CyP3 – Peptidyl-prolyl cis-trans isomerase in Triticum aestivum [Q93W25]

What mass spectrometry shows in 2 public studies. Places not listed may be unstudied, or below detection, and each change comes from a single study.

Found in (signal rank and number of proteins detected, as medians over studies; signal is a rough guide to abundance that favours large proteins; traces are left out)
root — no. 34 of 6100 (1 study)
wheat flour — no. 61 of 1900 (1 study)
yeast bread (Triticum aestivum with Saccharomyces cerevisiae) — no. 58 of 1400 (1 study)
sourdough (microbial community with Triticum aestivum) — no. 91 of 2500 (1 study)